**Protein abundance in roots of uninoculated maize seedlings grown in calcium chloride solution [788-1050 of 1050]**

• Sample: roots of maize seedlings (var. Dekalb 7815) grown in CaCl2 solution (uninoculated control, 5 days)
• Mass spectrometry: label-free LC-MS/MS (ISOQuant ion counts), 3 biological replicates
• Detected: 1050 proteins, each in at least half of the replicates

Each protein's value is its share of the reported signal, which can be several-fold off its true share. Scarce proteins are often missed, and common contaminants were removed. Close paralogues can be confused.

Symbol,Accession,Description,Abundance (%),Found in
ZEAMMB73_Zm00001d041719,A0A1D6MXW5,Heat shock protein 90-6 mitochondrial,0.024,3/3
LOC100275174,A0A1D6H6F1,Citrate synthase,0.024,3/3
ZEAMMB73_Zm00001d006439,C0HI97,ATP synthase3,0.024,3/3
LOC100193873,B4FGL3,Putative ATP synthase 24 kDa subunit mitochondrial,0.024,3/3
ZEAMMB73_Zm00001d012815,A0A1D6GCX0,Protein EXPORTIN 1A,0.024,3/3
ZEAMMB73_Zm00001d010413,A0A1D6FQV1,ER membrane protein complex subunit 1,0.024,3/3
ZEAMMB73_Zm00001d001881,A0A1D6DTX7,Protein DJ-1 homolog D,0.024,3/3
ZEAMMB73_Zm00001d050716,A0A1D6Q304,Alkaline/neutral invertase CINV2,0.024,3/3
ZEAMMB73_Zm00001d039146,A0A1D6MDV5,Carboxypeptidase,0.024,3/3
LOC103649953,A0A1D6MPN8,Importin subunit alpha,0.024,3/3
ZEAMMB73_Zm00001d045484,A0A1D6NW85,Glycosyl hydrolase family 81 protein,0.024,3/3
LOC100279748,K7VNE0,Phosphoenolpyruvate carboxykinase homolog2,0.024,3/3
LOC100283462,B4F987,Putative sarcosine oxidase,0.023,3/3
ZEAMMB73_Zm00001d019164,A0A1D6HVY5,Dolichyl-diphosphooligosaccharide--protein glycosyltransferase 48 kDa subunit,0.023,3/3
LOC100192909,A0A1D6MGB6,Coatomer subunit alpha,0.023,3/3
ZEAMMB73_Zm00001d052335,A0A1D6QGH7,Peroxidase,0.023,3/3
LOC100278440,B4FKW0,Thioredoxin superfamily protein,0.023,3/3
LOC542172,B4FPT6,GTP-binding protein SAR1A,0.023,3/3
LOC100283524,B4FX42,Glycolipid transfer protein 1,0.023,3/3
ZEAMMB73_Zm00001d008284,A0A1D6FBF1,26S proteasome non-ATPase regulatory subunit 14-like protein,0.023,3/3
ZEAMMB73_Zm00001d022327,B6TKK2,Gibberellin receptor GID1L2,0.023,3/3
RPL10,P45633,Large ribosomal subunit protein uL16,0.023,3/3
ZEAMMB73_Zm00001d045043,A0A1D6NT65,Putative cinnamyl alcohol dehydrogenase 1,0.023,3/3
LOC100193522,B6TZ71,Glycerol kinase,0.023,3/3
LOC100273204,B4FTJ7,Putative sarcosine oxidase,0.023,3/3
ZEAMMB73_Zm00001d008242,A0A1D6FB66,Mitochondrial import receptor subunit TOM40-1,0.023,3/3
ZEAMMB73_Zm00001d007215,A0A1D6F4V9,26S proteasome regulatory subunit 4 homolog A,0.023,3/3
LOC100381530,C0HGT5,T-complex protein 1 subunit delta,0.023,3/3
LOC100280301,B8A324,Carboxypeptidase,0.023,3/3
ZEAMMB73_Zm00001d008993,A0A1D6FH42,DUF4378 domain protein,0.023,3/3
ZEAMMB73_Zm00001d007758,A0A1D6F8N4,Coatomer subunit gamma,0.023,3/3
LOC100282241,A0A1D6NNV9,Alpha/beta-Hydrolases superfamily protein,0.023,3/3
LOC100282887,B6TCE9,Peptidyl-prolyl cis-trans isomerase,0.023,3/3
ZEAMMB73_Zm00001d028194,A0A1D6JSS7,Putative mitochondrial-processing peptidase subunit beta mitochondrial,0.023,3/3
ZEAMMB73_Zm00001d031891,A0A1D6KM21,Peptidase M1 family protein,0.022,3/3
LOC100282076,B6T391,Lichenase-2,0.022,3/3
LOC542550,B4FC14,"Cytochrome b-c1 complex subunit Rieske, mitochondrial",0.022,3/3
LOC100502219,A0A1D6EC46,Double Clp-N motif-containing P-loop nucleoside triphosphate hydrolase superfamily protein,0.022,3/3
LOC100192522,B4FBN8,Chitinase 1,0.022,3/3
ZEAMMB73_Zm00001d013389,A0A1D6GIQ9,Adenylyl cyclase-associated protein,0.022,3/3
LOC100281592,B4FQC6,Glucose-6-phosphate isomerase,0.022,3/3
ZEAMMB73_Zm00001d011500,A0A1D6G0T6,Putative ubiquitin-conjugating enzyme family isoform 1,0.022,3/3
ZEAMMB73_Zm00001d042869,A0A1D6N765,Aldose reductase,0.022,3/3
aos2,A0A096PQR7,Cytochrome P450 CYP74A19,0.022,3/3
LOC100283456,B6TIJ2,Acetylornithine deacetylase,0.022,3/3
LOC100283449,B4FSZ8,Beta alanine synthase1,0.022,3/3
ZEAMMB73_Zm00001d004677,A0A1D6EGZ9,"Eukaryotic initiation factor 5C CG2922-PF, isoform F",0.022,3/3
LOC100273498,A0A1D6N6F5,Omega-hydroxypalmitate O-feruloyl transferase,0.022,3/3
ZEAMMB73_Zm00001d018535,A0A1D6HQ77,Brick1,0.022,3/3
ZEAMMB73_Zm00001d028207,A0A1D6JT22,ATP synthase subunit gamma,0.022,3/3
ZEAMMB73_Zm00001d036328,A0A1D6LLS5,2-oxoglutarate dehydrogenase E1 component,0.022,3/3
ZEAMMB73_Zm00001d038808,A0A1D6MAT4,Vesicle-fusing ATPase,0.022,3/3
LOC100383421,C0PFX0,Glucose-6-phosphate 1-dehydrogenase,0.022,3/3
LOC100191469,B4F8X3,Acyl-coenzyme A oxidase,0.022,3/3
LOC100192002,A0A1D6JYK5,Calcium pump2,0.021,3/3
LOC103647994,A0A1D6F5G3,Apyrase 1,0.021,3/3
CHI,Q08704,Chalcone--flavanone isomerase,0.021,3/3
LOC100282625,A0A1D6HNF7,Aspartate aminotransferase chloroplastic,0.021,3/3
LOC100192768,B4FNN8,Soluble epoxide hydrolase,0.021,3/3
ZEAMMB73_Zm00001d010020,A0A1D6FNL4,Mitochondrial dicarboxylate/tricarboxylate transporter DTC,0.021,3/3
ZEAMMB73_Zm00001d050265,A0A1D6Q0Q2,Hypersensitive-induced response protein 2,0.021,3/3
ZEAMMB73_Zm00001d034032,A0A1D6L4P1,Protein STRICTOSIDINE SYNTHASE-LIKE 3,0.021,3/3
ZEAMMB73_Zm00001d032472,B4FIY0,Prolyl carboxypeptidase like protein,0.021,3/3
LIP,P49081,"Malate synthase, glyoxysomal",0.021,3/3
ZEAMMB73_Zm00001d002246,A0A1D6DYL8,Polyketide synthesis homolog1,0.02,3/3
ZEAMMB73_Zm00001d045352,A0A1D6NVG0,Nucleosome assembly protein 1,0.02,3/3
LOC100191418,A0A1D6HKN1,Putative beta-D-xylosidase 7,0.02,3/3
ZEAMMB73_Zm00001d009125,A0A1D6FHT2,Carbohydrate-binding-like fold,0.02,3/3
ZEAMMB73_Zm00001d037521,A0A1D6LYJ3,Acyl-coenzyme A oxidase 4 peroxisomal,0.02,3/3
LOC100279194,A0A1D6H9J3,Acetyl-coenzyme A synthetase,0.02,3/3
ZEAMMB73_Zm00001d052399,A0A1D6QGW1,Long chain acyl-CoA synthetase 8,0.02,3/3
ZEAMMB73_Zm00001d008210,A0A1D6FAX1,Germin-like protein subfamily 2 member 1,0.02,3/3
ZEAMMB73_Zm00001d002585,A0A1D6E226,Proline--tRNA ligase cytoplasmic,0.02,3/3
ZEAMMB73_Zm00001d047910,A0A1D6PER5,V-type proton ATPase subunit a,0.02,3/3
ZEAMMB73_Zm00001d052796,A0A1D6QK04,14-3-3-like protein A,0.02,3/3
ZEAMMB73_Zm00001d043941,A0A1D6NGC6,Persulfide dioxygenase ETHE1 homolog mitochondrial,0.02,3/3
ZEAMMB73_Zm00001d034023,A0A1D6L4K4,Inosine-5'-monophosphate dehydrogenase 1,0.019,3/3
ZEAMMB73_Zm00001d003265,A0A1D6E838,Topoisomerase-like protein,0.019,3/3
ZEAMMB73_Zm00001d004070,A0A1D6EDA3,RNA-binding protein-like,0.019,3/3
LOC100286359,B6UIE1,Bifunctional dTDP-4-dehydrorhamnose 35-epimerase/dTDP-4-dehydrorhamnose reductase,0.019,3/3
LOC100285847,C0P5X3,Cytokinin riboside 5'-monophosphate phosphoribohydrolase,0.019,3/3
LOC103630457,A0A1D6JJP0,GroES-like zinc-binding alcohol dehydrogenase family protein,0.019,3/3
LOC100191802,B4FA76,Dolichyl-diphosphooligosaccharide--protein glycosyltransferase 48 kDa subunit,0.019,3/3
LOC100276531,B4FY87,Glutamate-oxaloacetate transaminase4,0.019,3/3
LOC100279736,B7ZZP2,GTP-binding protein SAR1A,0.019,3/3
ZEAMMB73_Zm00001d052336,A0A1D6QGI0,Peroxidase,0.019,3/3
ZEAMMB73_Zm00001d016198,A0A1D6H681,Aspartate aminotransferase,0.019,3/3
LOC100282878,A0A1D6HN93,Diphosphomevalonate decarboxylase,0.019,3/3
ZEAMMB73_Zm00001d009948,A0A1D6FNA8,Heat shock 70 kDa protein 14,0.019,3/3
ZEAMMB73_Zm00001d049597,A0A1D6PWC2,External alternative NAD(P)H-ubiquinone oxidoreductase B4 mitochondrial,0.018,3/3
AO2,O23888,Indole-3-acetaldehyde oxidase,0.018,3/3
LOC100194151,B4FHM1,Cytochrome c1 1 heme protein mitochondrial,0.018,3/3
OPR4,Q49HE1,12-oxo-phytodienoic acid reductase,0.018,3/3
ZEAMMB73_Zm00001d007753,A0A1D6F8J3,Eukaryotic aspartyl protease family protein,0.018,3/3
ZEAMMB73_Zm00001d050383,A0A1D6Q1G1,Dihydrolipoamide acetyltransferase component of pyruvate dehydrogenase complex,0.018,3/3
LOC100501272,A0A1D6F1X1,Phospho-2-dehydro-3-deoxyheptonate aldolase,0.018,3/3
ZEAMMB73_Zm00001d011850,A0A1D6G472,Protein MEMO1,0.018,3/3
ZEAMMB73_Zm00001d026706,C0P9B4,ABC transporter G family member 5,0.018,3/3
ZEAMMB73_Zm00001d006166,A0A1D6ETA5,3-hydroxy-3-methylglutaryl coenzyme A synthase,0.018,3/3
ZEAMMB73_Zm00001d005627,A0A1D6EP57,Serine carboxypeptidase-like 19,0.018,3/3
ZEAMMB73_Zm00001d037333,A0A1D6LWQ5,Ketose-bisphosphate aldolase class-II family protein,0.018,3/3
LOC100279222,A0A1D6QPB3,Spermine synthase,0.018,3/3
ZEAMMB73_Zm00001d005238,A0A1D6EL81,Eukaryotic translation initiation factor 3 subunit E,0.018,3/3
ZEAMMB73_Zm00001d040704,A0A1D6MSC2,ATP-dependent DNA helicase,0.018,3/3
ZEAMMB73_Zm00001d030046,A0A1D6K996,ATP-dependent DNA helicase,0.017,3/3
ZEAMMB73_Zm00001d034387,A0A1D6L733,Aldehyde oxidase1,0.017,3/3
ZEAMMB73_Zm00001d019534,A0A1D6HY96,Serine carboxypeptidase-like 19,0.017,3/3
ZEAMMB73_Zm00001d044271,A0A1D6NK33,Protein ROOT HAIR DEFECTIVE 3,0.017,3/3
ZEAMMB73_Zm00001d028606,A0A1D6JY07,Oxysterol-binding protein-related protein 3B,0.017,3/3
LOC100285056,B4FY83,Peroxidase,0.017,3/3
ZEAMMB73_Zm00001d004123,A0A1D6EDJ9,Lactoylglutathione lyase,0.017,3/3
ZEAMMB73_Zm00001d018724,A0A1D6HRQ9,Transducin family protein / WD-40 repeat family protein,0.017,3/3
LOC541901,Q71RX2,Isopentenyl pyrophosphate isomerase1,0.017,3/3
LOC100272642,A0A1D6LSM6,Serine/threonine-protein phosphatase,0.017,3/3
ZEAMMB73_Zm00001d011213,A0A1D6FXZ4,Protein ROOT HAIR DEFECTIVE 3,0.017,3/3
ZEAMMB73_Zm00001d027688,A0A1D6JNU0,Proteasome subunit alpha type,0.017,3/3
ZEAMMB73_Zm00001d024633,A0A1D6J0S6,Monodehydroascorbate reductase 5 mitochondrial,0.017,3/3
LOC100282384,B7ZYZ3,"NADH dehydrogenase [ubiquinone] flavoprotein 1, mitochondrial",0.017,3/3
ZEAMMB73_Zm00001d015213,A0A1D6H070,Leucine-rich repeat/extensin 2,0.017,3/3
nfa103,Q94F79,NAP1-related protein 2,0.017,3/3
ZEAMMB73_Zm00001d019568,A0A1D6HYS5,Phosphoglucosamine mutase family protein,0.017,3/3
LOC100280390,B8A3K1,Glutathione S-transferase family protein,0.017,3/3
LOC100193503,B6SLS0,ATP-dependent RNA helicase DBP5,0.017,3/3
LOC100282202,B6T4U8,Calmodulin,0.016,3/3
ZEAMMB73_Zm00001d004125,A0A1D6EDU5,Acetyl-CoA carboxylase2,0.016,3/3
ZEAMMB73_Zm00001d023640,A0A1D6IUK7,Ubiquitin carboxyl-terminal hydrolase 13,0.016,3/3
LOC100272259,C0HFM6,Chaperonin CPN60-like 2 mitochondrial,0.016,3/3
ZEAMMB73_Zm00001d031701,A0A1D6KKT1,60S ribosomal protein L38,0.016,3/3
ZEAMMB73_Zm00001d026287,A0A1D6JE35,UDP-N-acetylglucosamine diphosphorylase 2,0.016,3/3
LOC100275494,A0A1D6KFZ0,Sulfurtransferase,0.016,3/3
ZEAMMB73_Zm00001d036322,A0A1D6LLS0,Ribonucleoside-diphosphate reductase,0.016,3/3
ZEAMMB73_Zm00001d038955,A0A1D6MC13,Dynamin-related protein 1A,0.016,3/3
ZEAMMB73_Zm00001d037288,A0A1D6LW75,Putative carboxylesterase 2,0.016,3/3
LOC100279567,B6T4R2,Flavoprotein wrbA,0.016,3/3
gpt,O64909,Glucose-6-phosphate/phosphate translocator 2,0.016,3/3
LOC100274559,C0P9N3,26S protease regulatory subunit 6A homolog A,0.016,3/3
ZEAMMB73_Zm00001d025626,A0A1D6J862,Betaine aldehyde dehydrogenase 2 mitochondrial,0.016,3/3
ZEAMMB73_Zm00001d010867,B4FPB0,Bifunctional protein FolD 2,0.015,3/3
LOC100285661,A0A1D6N7A4,Acyl-coenzyme A oxidase,0.015,3/3
LOC100194386,B4FII0,Shikimate O-hydroxycinnamoyltransferase,0.015,3/3
PDC1,P28516,Pyruvate decarboxylase 1,0.015,3/3
ZEAMMB73_Zm00001d018639,A0A096RYW9,Pentatricopeptide repeat-containing protein ELI1 chloroplastic,0.015,3/3
B6TB21,B6TB21,Anamorsin homolog,0.015,3/3
LOC100273479,B4FVT1,Peroxidase,0.015,3/3
ZEAMMB73_Zm00001d005818,A0A1D6ER23,Aldehyde dehydrogenase family 7 member B4,0.015,3/3
ZEAMMB73_Zm00001d044665,A0A1D6NQK5,V-type proton ATPase subunit C,0.015,3/3
LOC100381976,C0P3B4,Pentatricopeptide repeat-containing protein,0.014,3/3
ZEAMMB73_Zm00001d018961,A0A1D6HTM9,Pyruvate kinase,0.014,3/3
ZEAMMB73_Zm00001d038605,A0A1D6M7J3,Glycosyltransferase,0.014,3/3
LOC100283920,B6TN48,3-hydroxyisobutyryl-CoA hydrolase-like protein 5,0.014,3/3
LOC100192654,B4FAL8,Selenium-binding protein 3,0.014,3/3
LOC100383793,A0A1D6QK75,Heat shock protein 90-5 chloroplastic,0.014,3/3
ZEAMMB73_Zm00001d033649,A0A1D6L129,Beta-glucosidase 44,0.014,3/3
LOC103643936,A0A1D6L2Q2,Adenylyl cyclase-associated protein,0.014,3/3
LOC100216722,C0PCX2,Cysteine synthase,0.014,3/3
LOC541986,A0A1D6JPH5,Glutathione reductase chloroplastic,0.014,3/3
ZEAMMB73_Zm00001d028012,A0A1D6JR96,Ras-related protein Rab-6A,0.014,3/3
ZEAMMB73_Zm00001d022622,A0A1D6IPW9,3-dehydroquinate synthase chloroplastic,0.014,3/3
ZEAMMB73_Zm00001d046105,A0A1D6P0W5,Putative RAN GTPase activating family protein,0.013,3/3
LOC100280914,B6SPB2,Flavoprotein wrbA,0.013,3/3
ZEAMMB73_Zm00001d022277,A0A1D6IKV5,TolB protein-related,0.013,3/3
LOC103630392,A0A1D6M4Z2,Glycosyl hydrolase family protein,0.013,3/3
LOC100284856,A0A1D6L8V0,Glycosyltransferase,0.013,3/3
LOC100279494,B6U242,OTU-like cysteine protease family protein,0.013,3/3
ZEAMMB73_Zm00001d011855,A0A1D6G4I8,Putative ADP-ribosylation factor GTPase-activating protein AGD11,0.013,3/3
ZEAMMB73_Zm00001d022388,A0A1D6IM19,"Ferredoxin-dependent glutamate synthase, chloroplastic",0.013,3/3
ZEAMMB73_Zm00001d015852,A0A1D6H4B4,Lipoxygenase,0.013,3/3
LOC100283772,B6TLN5,Guanosine nucleotide diphosphate dissociation inhibitor,0.013,3/3
LOC100273650,B4FWS6,Putative carboxylesterase 8,0.013,3/3
ZEAMMB73_Zm00001d008975,A0A1D6FGX8,Aspartate--tRNA ligase 2 cytoplasmic,0.013,3/3
ZEAMMB73_Zm00001d040038,A0A1D6MME0,Actin-interacting protein 1-2,0.013,3/3
ZEAMMB73_Zm00001d046456,A0A1D6P2V0,3-hydroxyisobutyryl-CoA hydrolase-like protein 3 mitochondrial,0.013,3/3
ZEAMMB73_Zm00001d030859,A0A1D6KEP0,Serine hydroxymethyltransferase,0.013,3/3
ZEAMMB73_Zm00001d031333,A0A1D6KID2,Leucine aminopeptidase 2 chloroplastic,0.012,3/3
LOC100282222,B4FPT7,Polyubiquitin 2,0.012,3/3
ZEAMMB73_Zm00001d050339,A0A1D6Q181,Betaine aldehyde dehydrogenase 2 mitochondrial,0.012,3/3
ZEAMMB73_Zm00001d053658,A0A1D6QR90,Ubiquitin family protein,0.012,3/3
ZEAMMB73_Zm00001d017258,A0A1D6HDG4,Succinate--CoA ligase,0.012,3/3
LOC100191617,B4F9H1,Glycosyltransferase,0.012,3/3
LOC100279462,B7ZY87,Calcium-dependent lipid-binding (CaLB domain) family protein,0.012,3/3
ZEAMMB73_Zm00001d006623,A0A1D6EZ64,Polygalacturonase inhibitor 1,0.012,3/3
LOC100273104,K7TMC0,Peroxidase,0.012,3/3
LOC100282318,A0A1D6N0U0,NADPH:quinone oxidoreductase,0.012,3/3
LOC100194136,B4FHK5,NPL4 family protein,0.012,3/3
LOC109943986,A0A1D6E7A7,DUF642 domain-containing protein,0.012,3/3
ZEAMMB73_Zm00001d037606,A0A1D6LZB8,Importin subunit alpha,0.012,3/3
LOC100283053,C0PEP2,1-aminocyclopropane-1-carboxylate oxidase 1,0.012,3/3
LOC100192060,K7WHC8,Blue fluorescent1,0.012,3/3
LOC100193491,B4FZW5,Malate dehydrogenase,0.012,3/3
ZEAMMB73_Zm00001d020309,A0A1D6I3E4,Enolase 1 chloroplastic,0.012,3/3
LOC100285633,A0A1D6F7H5,Patatin,0.011,3/3
LOC100282207,A0A1D6Q3E2,2-hydroxy-3-oxopropionate reductase,0.011,3/3
ZEAMMB73_Zm00001d046915,A0A1D6P5F8,Putative AMP-dependent synthetase and ligase superfamily protein,0.011,3/3
ZEAMMB73_Zm00001d037693,A0A1D6LZR4,Malic enzyme,0.011,3/3
ZEAMMB73_Zm00001d029196,A0A1D6K3D8,Beta-adaptin-like protein C,0.011,3/3
LOC100282385,B6T6V5,Ubiquitin carboxyl-terminal hydrolase 6,0.011,3/3
ZEAMMB73_Zm00001d035797,A0A1D6LIU5,DEAD-box ATP-dependent RNA helicase 7,0.011,3/3
LOC100284334,A0A1D6IKV8,Peroxidase,0.011,3/3
ZEAMMB73_Zm00001d030126,A0A1D6KA59,26S proteasome non-ATPase regulatory subunit 13 homolog A,0.011,3/3
LOC100283101,A0A1D6NGC9,60S ribosomal protein L18a,0.011,3/3
LOC100272352,A0A1D6K641,3-oxo-Delta(45)-steroid 5-beta-reductase,0.011,3/3
LOC100383323,A0A1D6IMZ9,Peroxidase,0.011,3/3
ZEAMMB73_Zm00001d053663,A0A1D6QRC8,Fumarylacetoacetase,0.011,3/3
LOC100274310,B4FVS0,Serine/threonine-protein phosphatase,0.011,3/3
LOC100191314,B4F8D2,60S ribosomal protein L4-1,0.011,3/3
ZEAMMB73_Zm00001d042842,A0A1D6N717,"Alpha-1,4 glucan phosphorylase",0.01,3/3
ZEAMMB73_Zm00001d036664,A0A1D6LQ82,Putative phosphoglucomutase cytoplasmic 1,0.01,3/3
ZEAMMB73_Zm00001d002034,A0A1D6DVX5,"6,7-dimethyl-8-ribityllumazine synthase",0.01,3/3
LOC100501670,A0A1D6HNK5,Heparanase-like protein 3,0.01,3/3
ZEAMMB73_Zm00001d005812,A0A1D6EQY8,Sterile alpha motif (SAM) domain-containing protein,0.01,3/3
ZEAMMB73_Zm00001d007301,A0A1D6F5C4,Protein disulfide isomerase2,0.0098,3/3
ZEAMMB73_Zm00001d015088,A0A1D6GZ86,3-isopropylmalate dehydratase large subunit,0.0097,3/3
LOC100193614,B4FFP2,Glutamate dehydrogenase,0.0095,3/3
LOC100284217,K7U051,Gibberellin receptor GID1L2,0.0094,2/3
LOC103641586,A0A1D6KIE7,60S ribosomal protein L12-3,0.0091,3/3
ZEAMMB73_Zm00001d014820,A0A1D6GWL6,GDSL esterase/lipase,0.0091,2/3
ZEAMMB73_Zm00001d042338,A0A1D6N308,Dynamin-related protein 3A,0.0091,3/3
ZEAMMB73_Zm00001d024755,A0A1D6J1P6,PTI1-like tyrosine-protein kinase 3,0.0091,3/3
LOC100283301,B6TGS8,"6,7-dimethyl-8-ribityllumazine synthase",0.009,3/3
ZEAMMB73_Zm00001d048336,A0A1D6PJC6,Serine/threonine-protein phosphatase,0.009,3/3
ZEAMMB73_Zm00001d022378,A0A1D6ILK2,Protein transport protein SEC31 homolog B,0.009,3/3
ZEAMMB73_Zm00001d030967,A0A1D6KFD9,Ureidoglycolate hydrolase,0.009,3/3
LOC100193743,B4FG53,Malate dehydrogenase,0.0089,3/3
LOC100191879,B4FAI3,Subtilisin-like protease SBT1.8,0.0089,3/3
ZEAMMB73_Zm00001d014294,A0A1D6GRR6,Acetyl-CoA carboxylase 1,0.0084,3/3
ZEAMMB73_Zm00001d053580,A0A1D6QQE1,Acetyltransferase component of pyruvate dehydrogenase complex,0.0084,3/3
LOC100282376,B6T6S5,Glucose-6-phosphate 1-epimerase,0.0081,2/3
LOC100283161,A0A1D6H9X6,Germin-like protein subfamily 3 member 2,0.0081,3/3
ZEAMMB73_Zm00001d011577,A0A1D6G1G6,Monothiol glutaredoxin-S17,0.008,3/3
LOC100283865,K7V8K5,Peroxidase,0.0075,3/3
ZEAMMB73_Zm00001d052022,A0A1D6QC19,ATPase 8 plasma membrane-type,0.0074,3/3
ZEAMMB73_Zm00001d014489,A0A1D6GTP7,Putative beta-glucosidase 41,0.0074,3/3
LOC100193663,B4FFV3,Malate dehydrogenase,0.0072,3/3
ZEAMMB73_Zm00001d002373,A0A1D6E014,26S proteasome non-ATPase regulatory subunit 1 homolog,0.0072,3/3
LOC100384708,A0A1D6GBA2,Phosphoenolpyruvate carboxylase 3,0.007,3/3
ZEAMMB73_Zm00001d014817,C4J4U3,GDSL esterase/lipase,0.0069,3/3
ZEAMMB73_Zm00001d028921,A0A1D6K0U7,L-Aspartase-like family protein,0.0066,3/3
ZEAMMB73_Zm00001d037876,A0A1D6M1I2,Putative ribosomal protein S4 (RPS4A) family protein,0.0059,3/3
ZEAMMB73_Zm00001d033552,A0A1D6KZT0,Plasma membrane ATPase,0.0057,3/3
ZEAMMB73_Zm00001d014258,A0A1D6GRB3,Alanine aminotransferase5,0.0057,3/3
ZEAMMB73_Zm00001d004768,A0A1D6EHD9,Glycosyl hydrolase superfamily protein,0.0056,2/3
LOC103650080,A0A1D6MRI4,Peroxidase,0.0055,3/3
ZEAMMB73_Zm00001d010358,A0A1D6FQN6,Malic enzyme,0.0053,3/3
LOC100384634,C4IZ20,Peroxidase,0.0052,3/3
LOC100280334,A0A1D6P3W8,Vacuolar-type H+-pyrophosphatase5,0.0046,3/3
ZEAMMB73_Zm00001d016118,A0A1D6H5I4,ATP synthase subunit 1,0.0046,3/3
LOC103625882,A0A096SXN7,Glycosyl hydrolase family protein,0.0043,3/3
ZEAMMB73_Zm00001d022181,A0A1D6IK06,Phospho-2-dehydro-3-deoxyheptonate aldolase,0.0041,3/3
ZEAMMB73_Zm00001d006309,A0A1D6EUP6,UTP--glucose-1-phosphate uridylyltransferase 1,0.004,3/3
ZEAMMB73_Zm00001d017276,A0A1D6HDL9,Phenylalanine ammonia-lyase,0.0039,3/3
LOC100216881,B4FK72,Peroxidase,0.0038,3/3
ZEAMMB73_Zm00001d021844,A0A1D6IGZ0,Sodium/hydrogen exchanger 2,0.0035,3/3
ZEAMMB73_Zm00001d017275,A0A1D6HDL7,Phenylalanine ammonia-lyase,0.0033,3/3
ZEAMMB73_Zm00001d040584,A0A1D6MRJ6,ATP-dependent DNA helicase,0.0031,3/3
ZEAMMB73_Zm00001d050344,A0A1D6Q188,Callose synthase 7,0.0031,3/3
LOC100281042,A0A1D6E5Y8,Phenylalanine ammonia-lyase,0.003,3/3
ZEAMMB73_Zm00001d047799,A0A1D6PDJ3,Heat shock 70 kDa protein 5,0.0028,3/3
LOC103635837,K7UX80,O-methyltransferase ZRP4,0.0026,3/3
ZEAMMB73_Zm00001d043309,A0A1D6NAE2,Glycosyl hydrolase family protein,0.0024,3/3
ZEAMMB73_Zm00001d039664,A0A1D6MK44,Retrovirus-related Pol polyprotein LINE-1,0.0019,3/3
ZEAMMB73_Zm00001d010064,A0A1D6FP28,Peroxidase,0.0017,3/3
ZEAMMB73_Zm00001d022341,A0A1D6IL84,NADH dehydrogenase [ubiquinone] flavoprotein 1 mitochondrial,0.0016,3/3
LOC100383860,A0A1D6JJK6,Plasma membrane ATPase,0.0012,3/3